## Oryza sativa P0044F08.16 (Os01g0125800 protein)

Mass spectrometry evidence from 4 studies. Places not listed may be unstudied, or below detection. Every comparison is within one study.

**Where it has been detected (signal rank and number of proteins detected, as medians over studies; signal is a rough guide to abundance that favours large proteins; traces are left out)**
shoot [rank 920 of 4300 (1 study)]
shoot (Oryza sativa with Rhizoctonia solani) [rank 930 of 4300 (1 study)]
seedling [rank 1300 of 4200 (1 study)]
leaf [rank 3500 of 8200 (2 studies, 630 to 6500)]